MIH1, M-phase inducer phosphatase in Saccharomyces cerevisiae

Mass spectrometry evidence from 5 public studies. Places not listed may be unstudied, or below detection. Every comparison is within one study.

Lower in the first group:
- chromatin fraction of alpha-factor G1-arrested Saccharomyces cerevisiae cells; Zeocin vs untreated, in wild-type cells: 1.7× (n=3)

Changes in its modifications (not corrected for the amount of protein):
- S137 phosphorylation (P23748): Saccharomyces cerevisiae wild-type cells grown in synthetic dextrose complete medium; nitrogen starvation vs exponential growth, wild type: 1.5× higher (n=6)
- S144 phosphorylation (P23748): Saccharomyces cerevisiae BY4741 cells; starvation vs exponential growth: quantified only in Exponential (n=2)
- S27 phosphorylation (P23748): Saccharomyces cerevisiae cells grown in SD medium; heat shock vs exponential growth, both untreated: 3.3× lower (n=3)
- S415 phosphorylation (P23748): Saccharomyces cerevisiae wild-type cells grown in synthetic dextrose complete medium; nitrogen starvation vs exponential growth, wild type: 1.9× higher (n=6)
- S417 phosphorylation (P23748): Saccharomyces cerevisiae cells grown in SD medium; 8 days of starvation vs exponential growth, both untreated: 2× lower (n=3)
- S417 phosphorylation (P23748): Saccharomyces cerevisiae cells grown in SD medium; heat shock vs exponential growth, both untreated: 4× lower (n=3)
- S543 phosphorylation (P23748): Saccharomyces cerevisiae cells grown in synthetic dextrose complete medium; rapamycin for 1 h vs untreated, in npr1 deletion cells: 1.6× lower (n=3)
- S67 phosphorylation (P23748): Saccharomyces cerevisiae wild-type cells grown in synthetic dextrose complete medium; nitrogen starvation vs exponential growth, wild type: 1.6× higher (n=6)
- S75 phosphorylation (P23748): Saccharomyces cerevisiae wild-type cells grown in synthetic dextrose complete medium; nitrogen starvation vs exponential growth, wild type: 4.6× higher (n=6)
- S82 phosphorylation (P23748): Saccharomyces cerevisiae cells grown in synthetic dextrose complete medium; rim15 deletion vs wild type, both treated with rapamycin for 1 h: 3× lower (n=3)
- S82 phosphorylation (P23748): Saccharomyces cerevisiae BY4741 cells; starvation vs exponential growth: quantified only in Exponential (n=2)